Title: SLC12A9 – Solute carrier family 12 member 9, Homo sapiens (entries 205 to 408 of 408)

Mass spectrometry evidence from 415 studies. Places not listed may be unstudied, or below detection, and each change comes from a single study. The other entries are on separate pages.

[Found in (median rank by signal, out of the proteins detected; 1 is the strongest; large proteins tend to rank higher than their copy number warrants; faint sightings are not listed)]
- TT cells; rank 4500 of 8100 (1 study)
- SW480 cells; rank 4400 of 7500 (4 studies, 2500 to 5200)
- BJ-5ta cells; rank 4000 of 6400 (1 study)
- PNT1A cells; rank 3700 of 5300 (1 study)
- MCF10A cells; rank 4200 of 6800 (4 studies, 3100 to 4700)
- SU.86.86 cells; rank 4500 of 7900 (1 study)
- PSN1 cells; rank 4800 of 8900 (1 study)
- Huh7 cells; rank 4400 of 7600 (5 studies, 1800 to 4800)
- iPSC-derived retinal pigment epithelium; rank 4400 of 7600 (1 study)
- Calu-3 cells (Homo sapiens with Severe acute respiratory syndrome coronavirus 2); rank 4400 of 7400 (1 study)
- breast; rank 4400 of 7300 (1 study)
- HT-29 cells; rank 5000 of 9400 (2 studies, 4900 to 5000)
- SNU-C5 cells (Homo sapiens with Escherichia coli); rank 4900 of 9100 (1 study)
- Calu-3 cells; rank 4400 of 7400 (1 study)
- Huh7 cells (Homo sapiens with Severe acute respiratory syndrome coronavirus 2); rank 4500 of 7600 (1 study)
- SNU-C5 cells; rank 4600 of 8000 (1 study)
- A431 cells; rank 4600 of 7900 (1 study)
- LS180 cells; rank 5400 of 11000 (1 study)
- MEL202 R625G-DEG cells; rank 4600 of 7900 (1 study)
- osteoblasts; rank 4400 of 7100 (1 study)
- fibroblasts (Homo sapiens with Murine respirovirus); rank 4500 of 7300 (1 study)
- white matter; rank 4300 of 6900 (1 study)
- mesenchymal stem cells; rank 4400 of 7200 (2 studies, 4000 to 4800)
- SEM cells; rank 4700 of 8100 (1 study)
- pancreas; rank 4200 of 6300 (2 studies, 4100 to 4300)
- colorectal cancer organoids; rank 4200 of 6300 (2 studies, 4100 to 4200)
- T-REx-293 cells; rank 5000 of 8900 (1 study)
- SK-MEL-2 cells; rank 4700 of 8000 (1 study)
- Caco-2 cells; rank 4400 of 7100 (2 studies, 4100 to 4800)
- HT-1080 cells; rank 4900 of 8500 (2 studies, 4500 to 5200)
- U1 cells (Homo sapiens with Human immunodeficiency virus 1); rank 4200 of 6400 (1 study)
- peripheral blood leukemia cells; rank 4000 of 5800 (1 study)
- RKO cells; rank 4500 of 7300 (3 studies, 3200 to 5200)
- pancreatic tumor; rank 4800 of 8200 (2 studies, 4200 to 5500)
- HEK293 cells; rank 4800 of 8100 (13 studies, middle half 4400 to 5000)
- RCC4 cells; rank 4300 of 6300 (1 study)
- A549 cells; rank 4600 of 7400 (11 studies, middle half 3800 to 5000)
- iPSC-derived neural cells; rank 4900 of 8300 (1 study)
- U937 cells; rank 4400 of 6800 (2 studies, 4400 to 4500)
- midbrain organoids; rank 4200 of 6300 (1 study)
- HCT116 cells; rank 5000 of 8800 (2 studies, 4600 to 5500)
- OPM-2 cells; rank 4800 of 8100 (1 study)
- transplanted colon organoids; rank 4400 of 6700 (1 study)
- TEX cells; rank 4400 of 6800 (1 study)
- metastatic pancreatic ductal adenocarcinoma tumor; rank 4500 of 7000 (1 study)
- U2OS cells; rank 4800 of 8000 (5 studies, 3700 to 5400)
- cardiac organoids; rank 4400 of 6600 (1 study)
- RPMI-8226 cells; rank 4300 of 6200 (2 studies, 3300 to 5200)
- enteroids; rank 4300 of 6300 (1 study)
- Huh7 cells (Homo sapiens with SARS coronavirus); rank 4400 of 6500 (1 study)
- JJN-3 cells; rank 5000 of 8400 (1 study)
- H1299 cells; rank 4700 of 7500 (2 studies, 4700 to 4800)
- 293T cells (Homo sapiens with Severe acute respiratory syndrome coronavirus 2); rank 4800 of 7600 (1 study)
- HaCaT cells; rank 5200 of 9000 (2 studies, 4800 to 5700)
- A549 cells (Homo sapiens with Influenza A virus); rank 5100 of 8600 (1 study)
- SK-MEL-28 cells; rank 5800 of 11000 (1 study)
- CD34+ hematopoietic stem/progenitor cells; rank 4700 of 7000 (1 study)
- Flp-In 293 cells; rank 4900 of 7700 (1 study)
- prostate cancer cells; rank 5500 of 9600 (1 study)
- EBC-1 cells; rank 4700 of 7100 (1 study)
- foreskin fibroblasts; rank 4800 of 7200 (1 study)
- 293T cells; rank 4900 of 7600 (1 study)
- MM.1S cells; rank 4700 of 6800 (3 studies, 3400 to 5500)
- Merkel cell carcinoma xenograft tumor (Homo sapiens with Mus musculus); rank 5900 of 11000 (1 study)
- VCaP cells; rank 4800 of 7100 (1 study)
- HAP1 cells; rank 5100 of 8100 (4 studies, 4100 to 5200)
- KYSE-270 cells; rank 5200 of 8300 (1 study)
- mobilized peripheral blood CD34+ cells; rank 5300 of 8300 (1 study)
- iPSC-derived cardiac cells; rank 4800 of 6800 (1 study)
- HMy2.C1R cells; rank 5100 of 7700 (1 study)
- SK-N-BE(2) cells; rank 5100 of 7600 (1 study)
- NCI-H1975 cells; rank 5300 of 7900 (1 study)
- colon organoids; rank 5100 of 7500 (1 study)
- LP-1 cells; rank 5400 of 8100 (1 study)
- trophectoderm-like cells; rank 5600 of 8600 (1 study)
- prefrontal cortex; rank 5600 of 8500 (1 study)
- DLD-1 cells; rank 5900 of 9300 (2 studies, 5800 to 6000)
- 1321N1 cells; rank 6400 of 11000 (1 study)
- KCNR cells; rank 5800 of 8700 (1 study)
- HEK293 Flp-In cells; rank 5800 of 8400 (1 study)
- embryoid bodies; rank 6500 of 9500 (1 study)

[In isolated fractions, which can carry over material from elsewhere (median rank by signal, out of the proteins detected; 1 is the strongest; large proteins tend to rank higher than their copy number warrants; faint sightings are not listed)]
- A549 cells, late endosomes (Homo sapiens with Influenza A virus); rank 320 of 7200 (1 study)
- NB-EBC1 cells, plasma membrane; rank 540 of 5000 (1 study)
- HepG2 cells, mitochondria; rank 320 of 1700 (1 study)
- A549 cells, early endosomes (Homo sapiens with Influenza A virus); rank 860 of 7400 (1 study)
- IMR-90 cells, lysosomes; rank 370 of 1300 (1 study)
- SK-BR-3 cells, membranes; rank 600 of 2500 (1 study)
- SK-N-BE(2)-C cells, plasma membrane; rank 940 of 4900 (1 study)
- HEK293T cells, lysosomes; rank 730 of 2700 (1 study)
- SH-SY5Y cells, plasma membrane; rank 950 of 4600 (1 study)
- NBL-S cells, plasma membrane; rank 1000 of 4800 (1 study)
- SK-N-AS cells, plasma membrane; rank 1000 of 4400 (1 study)
- rhabdomyosarcoma cells, membranes; rank 1000 of 4500 (1 study)
- plasma cells, cell surface; rank 980 of 3500 (1 study)
- HCT116 cells, membranes; rank 1000 of 3800 (1 study)
- IMR-5 cells, plasma membrane; rank 1200 of 4500 (1 study)
- NLF cells, plasma membrane; rank 1300 of 4300 (1 study)
- HEK293T cells, microsomes; rank 1600 of 5600 (1 study)
- engineered vascular tissue, soluble extract; rank 2200 of 8100 (1 study)

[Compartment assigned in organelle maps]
- Golgi apparatus, including endosome and lysosome; HCC827 cells, MCF7 cells, NCI-H322 cells, U251 cells

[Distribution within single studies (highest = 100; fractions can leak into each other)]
- central nervous system cancer cell lines 100, skin cancer cell lines 89, pancreas cancer cell lines 78, thyroid cancer cells 72, down to autonomic ganglia cancer cell lines 36
- SK-BR-3 cells 100, BT-549 cells 69, LCC2 cells 63, HCC1187 cells 61, down to HCC1937 cells 37
- MDA-MB-157 cells 100, MCF7 cells 72, CAL-51 cells 58, HCC1143 cells 57, down to HCC38 cells 37
- hepatic stellate cells 100, liver sinusoidal endothelial cells 79, Kupffer cells 74
- RPMI-7951 cells 100, SK-MEL-3 cells 39, SH-4 cells 35, G-361 cells 14, down to A375 cells 12
- Kasumi-10 cells 100, SEM cells 86, COG-LL-355h cells 73, ALL-PO cells 68, down to MOLT-14 cells 25
- COR-L24 cells 100, TT cells 40, SU.86.86 cells 40, KYSE-270 cells 23
- SK-BR-3 cells membranes 100, Caco-2 cells membranes 63, PNT2 cells membranes 34
- MCF7 cells 100, A431 cells 47, SK-MEL-2 cells 44, NCI-H1975 cells 32, down to Jurkat cells 13
- GIN31 cells membranes 100, GIN8 cells membranes 35, astrocytes membranes 25, GIN28 cells membranes 22
- NOMO-1 cells 100, K562 cells 52, MOLM-16 cells 22
- fractions of HEK293T cells: REEP5-positive ER membrane vesicles 100, microsomes 41, whole 20
- fractions of HEK293T cells: SEC61b-positive ER membrane vesicles 100, microsomes 62, whole 26

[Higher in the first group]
- 6 Gy irradiation (48 h) vs untreated, in PBRM1 knockout cells, in human 1BR3-hTERT immortalized fibroblasts: 1.4-fold (n=2)
- bleomycin (60 ug/mL, 72 h) vs DMSO control, in human A549 lung adenocarcinoma cells: 1.7-fold (n=5)
- 1% O2 vs 20% O2 for 7 days, in primary human coronary artery endothelial cells cultured for 7 days: 1.5-fold (n=5)
- STM METTL3 inhibitor vs DMSO, in cultured human cells: 1.5-fold (n=4)
- 30 days of differentiation vs undifferentiated stem cells, in human neocortex-derived neuroepithelial stem cell cultures: 2.4-fold (n=3)
- 60 days of differentiation vs undifferentiated stem cells, in human neocortex-derived neuroepithelial stem cell cultures: 3.3-fold (n=3)
- 90 days of differentiation vs undifferentiated stem cells, in human neocortex-derived neuroepithelial stem cell cultures: 3.1-fold (n=3)
- 120 days of differentiation vs undifferentiated stem cells, in human neocortex-derived neuroepithelial stem cell cultures: 2.5-fold (n=2)
- gefitinib-resistant HCC827/GR vs parental HCC827, in human HCC827 lung adenocarcinoma cells: 2.1-fold (n=3)
- E326K GCase overexpression vs empty vector, in human Flp-In T-REx HEK293 cells inducibly expressing V5-FLAG-tagged GCase or empty vector: 1.5-fold (n=2)
- HBO1 overexpression vs empty vector, in human HEK293T cells: quantified only in HBO1 overexpression (n=3)
- vaccinia virus infection (18 h) vs mock, in human HFFF-TERT fibroblasts, cell-surface glycoprotein enrichment: 3.7-fold (n=2)
- PHD2 and GSTP1 double knockout vs control, in human HT29 colorectal cancer cells: 1.6-fold (n=3)
- replicative senescent vs proliferative, both ATP-supplemented, in NP-40-soluble fraction of human IMR90 lung fibroblasts: 1.5-fold (n=4)
- Inflachromene (5 days) vs untreated, in proliferative early-passage human IMR90 lung fibroblasts: 1.6-fold (n=3)
- Ngn2-induced neurons (18 days) vs hiPSCs, in human hiPSC-derived Ngn2-induced neurons vs human hiPSCs: 2.5-fold (n=2)
- 9 days of differentiation vs undifferentiated iPSCs, in human iPSC-derived NGN2-induced glial-free excitatory neurons (igNeurons) differentiated from iPSCs: 1.9-fold (n=3)
- day 40 neurons vs undifferentiated iPSCs, in human iPSC-derived NGN2-induced glial-free excitatory neurons (igNeurons) differentiated from iPSCs: 2-fold (n=3)
- day 17 of differentiation vs day 0, in human induced pluripotent stem cells differentiated into keratinocytes in culture: 2.1-fold (n=5)
- day 5 vs day 3 of doxycycline-induced NGN3 differentiation, in human NGN3-inducible iPSC-derived neurons (NGN3m line) differentiated in culture: 3.2-fold (n=3)
- day 7 of differentiation vs day 0 iPSCs, in human Ff-I01 iPSCs differentiated into hepatocyte-like cells in 2D culture: 1.6-fold (n=3)
- day 9 of differentiation vs day 0 iPSCs, in human Ff-I01 iPSCs differentiated into hepatocyte-like cells in 2D culture: 1.9-fold (n=3)
- day 11 of differentiation vs day 0 iPSCs, in human Ff-I01 iPSCs differentiated into hepatocyte-like cells in 2D culture: 2.5-fold (n=3)
- day 13 of differentiation vs day 0 iPSCs, in human Ff-I01 iPSCs differentiated into hepatocyte-like cells in 2D culture: 4.6-fold (n=3); this study has 2 more such comparisons
- MYLIP knockdown vs non-targeting control, in lysosomes isolated by Lyso-IP from human K562 CRISPRi cells (total lysosomal extract): 1.3-fold (n=3)
- differentiation day 4 (96 h) vs proliferating myoblasts (day -1), in immortalized human KM155C25 skeletal muscle satellite cells: 1.4-fold (n=3)
- lymphocyte-rich hepatocellular carcinoma vs adjacent normal tissue, in formalin-fixed paraffin-embedded liver tissue from patients with hepatocellular carcinoma: 2-fold (n=13)
- day 15 of differentiation vs day 0, wild type, in human LUHMES cells differentiated towards neurons in culture: 4.2-fold (n=3)
- long-term estrogen-deprived (LTED) vs parental, both serum-starved and unstimulated, in human MCF7 breast cancer cells: 1.9-fold (n=3)
- long-term estrogen-deprived (LTED) cells in their own estrogen-free medium vs parental cells in normal medium, in human MCF7 breast cancer cells: 1.9-fold (n=3)
- long-term estrogen deprivation vs parental regular medium, in human MCF7 breast cancer cells: 2.1-fold (n=3)
- palbociclib (7 days) vs DMSO, in serum-containing medium, in human MDA-MB-231 breast cancer cells: 1.6-fold (n=2)
- palbociclib (7 days) vs DMSO, serum-free medium for the last 24 h, in human MDA-MB-231 breast cancer cells: 1.5-fold (n=3)
- WEHI-092 (6 h) vs DMSO, in human MDA-MB-231 breast cancer cells: 3.4-fold (n=5)
- radioresistant vs parental (radiosensitive), in human MDA-MB-231 triple-negative breast cancer cells: 2.4-fold (n=3)
- doxycycline-induced CDS2 knockout vs DMSO vehicle, in human OMM2.5 uveal melanoma cells expressing Cas9 with a doxycycline-inducible CDS2 sgRNA: 1.3-fold (n=3)
- RMC-7977 (168 h) vs DMSO, in human PANC-1 pancreatic cancer cells: 2.2-fold (n=3)
- long-term zinc treatment vs untreated, in human PC-3 prostate cancer cells: 1.7-fold (n=3)
- PC3 prostate cancer cells vs benign RWPE-1 cells, both in MEM, in human PC3 prostate cancer cells vs human RWPE-1 benign prostate epithelial cells: 2.1-fold (n=3)
- day 18 vs day 0 of neuronal induction, 2D culture, in human ReNcell neural stem cells differentiated into neurons: 2.5-fold (n=2)
- retinoic acid (7 days) vs vehicle, in human SH-SY5Y neuroblastoma cells: quantified only in RA 7 d (n=3)
- differentiated vs undifferentiated, wild type, in human SH-SY5Y neuroblastoma cells: 2.2-fold (n=3)
- differentiation for 10 days vs undifferentiated, wild type, in human SH-SY5Y neuroblastoma cells: 1.8-fold (n=3)
- PMA-differentiated M0 macrophages vs undifferentiated THP-1 monocytes, in PMA-differentiated human THP-1 macrophages vs human THP-1 cells: 2.1-fold (n=3)
- temozolomide for 6 days vs untreated, in human U251 glioblastoma cells under continuous temozolomide treatment: 2-fold (n=5)
- temozolomide for 10 days vs untreated, in human U251 glioblastoma cells under continuous temozolomide treatment: 1.9-fold (n=5)
- temozolomide for 13 days vs untreated, in human U251 glioblastoma cells under continuous temozolomide treatment: 1.6-fold (n=5)
- temozolomide for 21 days vs untreated, in human U251 glioblastoma cells under continuous temozolomide treatment: 1.6-fold (n=5)
- aging vs control, in human WI-38 fibroblast cells: 1.8-fold

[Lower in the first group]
- HIV-1 and SARS-CoV-2 co-infection vs mock, in primary human brain astrocytes cultured from healthy cortical tissue: 1.4-fold (n=3)
- neoplastic parenchyma vs histologically healthy acinar parenchyma, in microdissected parenchymal regions of pancreas from pancreatic ductal adenocarcinoma patients: 4.9-fold (n=9)
- BRG1 knockout after 8 months vs early time point, in human HCT116 colorectal cancer cells: 1.4-fold (n=2)
- ATP5MG-tFT expression vs no fusion protein, in human HEK293 Flp-In T-REx cells: quantified only in no fusion (n=4)
- chronic heat stress 39 °C for 1 day vs 37 °C, wild type, in human HEK293T cells: 1.6-fold (n=3)
- LYSET knockout vs wild type, in lysosomes purified from human HEK293T cells: 1.5-fold (n=3)
- HNF4A DNA-binding domain deletion vs wild type, at day 16, in immature hepatocytes (day 16 of differentiation) derived from human embryonic stem cells: 1.7-fold (n=4)
- 25 µM mitragynine (24 h) vs DMSO vehicle, in human HT-29 colorectal adenocarcinoma cells: 1.8-fold (n=5)
- iPSC 201B7 vs parental dermal fibroblasts, in human induced pluripotent stem cells 201B7 vs human dermal fibroblasts HDF1388 in culture: 1.7-fold (n=3)
- passage 0 vs day 17 of differentiation, in human induced pluripotent stem cells differentiated into keratinocytes in culture: 1.7-fold (n=5)
- chronic BRAF-inhibitor resistant vs parental, both DMSO-treated, in human K029A melanoma cells: 1.5-fold (n=3)
- ATP6V1E1 knockdown vs non-targeting control, in lysosomes isolated by Lyso-IP from human K562 CRISPRi cells (total lysosomal extract): 2.1-fold (n=3)
- large cell neuroendocrine carcinoma vs adenocarcinoma, in early-stage non-small cell lung cancer tumours: 1.4-fold (n=10)
- CPYPP (10 µM, 24 h) vs untreated, in human MDA-MB-435 cells: 2.8-fold (n=2)
- 100 nM crenolanib vs DMSO control, in extracellular vesicles secreted by human MOLM-14 acute myeloid leukemia cells: 1.5-fold (n=3)
- 10 nM crenolanib plus 50 nM HPI-1 vs DMSO control, in extracellular vesicles secreted by human MOLM-14 acute myeloid leukemia cells: 1.5-fold (n=3)
- IFN-γ (48 h) vs no IFN-γ, both with negative control siRNA, in human NCI-H1944 lung adenocarcinoma cells: 1.4-fold (n=3)
- IFN-γ (24 h) vs no IFN-γ, both with PTP4A1 siRNA, in human NCI-H1944 lung adenocarcinoma cells: 1.5-fold (n=3)
- IFN-γ (48 h) vs no IFN-γ, both with PTP4A1 siRNA, in human NCI-H1944 lung adenocarcinoma cells: 1.5-fold (n=3)
- radioresistant OE33R vs parental radiosensitive OE33P, in human OE33 oesophageal adenocarcinoma cells: 1.8-fold (n=4)
- 48 h after enzymatic dissociation vs undissociated monolayer, in human induced pluripotent stem cell-derived retinal pigment epithelium monolayers: 1.5-fold (n=3)
- 4 days vs 0 min of differentiation, in human pluripotent stem cells differentiating into cerebral organoids: 1.4-fold (n=4)
- 8 days vs 0 min of differentiation, in human pluripotent stem cells differentiating into cerebral organoids: 1.4-fold (n=4)
- SW620 vs SW480 cells, in human SW620 colorectal adenocarcinoma cells vs human SW480 colorectal adenocarcinoma cells: 1.4-fold (n=3)
- CPSF6 knockdown vs non-silencing control, both at 37 °C, in human U-2 OS osteosarcoma cells: quantified only in control 37 °C (n=4)
- 32 °C vs 37 °C in non-silencing control cells, in human U-2 OS osteosarcoma cells: quantified only in control 37 °C (n=4)

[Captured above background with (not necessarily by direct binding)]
- FLAG-ACAD11 pull-down vs empty vector control pull-down, in anti-FLAG pull-downs from human HEK293 cells: 10-fold (n=5)
- EGFP-MAST1 truncation mast27 pull-down vs EGFP alone, in GFP-Trap pull-downs from human HEK293 cells overexpressing EGFP-tagged constructs: quantified only in MAST1 trunc 27 (n=3)
- EGFP-MAST1 truncation mast116 pull-down vs EGFP alone, in GFP-Trap pull-downs from human HEK293 cells overexpressing EGFP-tagged constructs: quantified only in MAST1 trunc 116 (n=3)
- EGFP-MAST1 truncation mast168 pull-down vs EGFP alone, in GFP-Trap pull-downs from human HEK293 cells overexpressing EGFP-tagged constructs: quantified only in MAST1 trunc 168 (n=3)
- lysosomal APEX2 (LAMP1) vs cytosolic APEX2 (NES), in streptavidin pull-downs of APEX2-biotinylated proteins from human HEK293T cells: 35-fold (n=3)
- late endosome/lysosome APEX2 (LAMTOR1) vs cytosolic APEX2 (NES), in streptavidin pull-downs of APEX2-biotinylated proteins from human HEK293T cells: 19-fold (n=3)
- EV RNA-tagged pull-down vs control, 3 h co-incubation, in RNA-binding protein pull-downs from human Jurkat T cells co-incubated with EVs from RBE cells: quantified only in EV RNA 3 h (n=3)
- EV RNA-tagged pull-down vs control, 5 h co-incubation, in RNA-binding protein pull-downs from human Jurkat T cells co-incubated with EVs from RBE cells: quantified only in EV RNA 5 h (n=3)
- galectin-9 IP vs isotype IgG IP, in anti-galectin-9 immunoprecipitates from human monocyte-derived dendritic cells vs anti-IgG isotype control immunoprecipitates from human monocyte-derived dendritic cells: quantified only in Gal9 IP (n=3)
- MFN2 pull-down vs IgG control pull-down, in wild-type cells, in anti-MFN2 immunoprecipitations from human MShef11 embryonic stem cells vs anti-IgG control immunoprecipitations from human MShef11 embryonic stem cells: quantified only in WT MFN2 IP (n=3)
- 3D spheres enriched for cancer stem cells vs adherent 2D culture, in primary high-grade serous ovarian cancer cells derived from patient ascites and cultured ex vivo: 2.4-fold (n=10)

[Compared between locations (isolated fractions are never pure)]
- late vs early endosomes, infected without amphotericin B, in Homo sapiens A549 cells: 4.1-fold higher (n=3)
- HBMEC/ciB vs hCMEC/D3 plasma membrane, in Homo sapiens plasma membrane: 1.5-fold lower (n=3)
- microsomes vs cell lysate, in human HEK293T cells expressing cleavable epitope-tagged REEP5: 1.8-fold higher (n=3)
- microsomes vs cell lysate, in human HEK293T cells expressing cleavable epitope-tagged SEC61b: 2.3-fold higher (n=3)
- hepatic stellate cells vs hepatocytes, in Homo sapiens: quantified only in Stellate cells (n=3)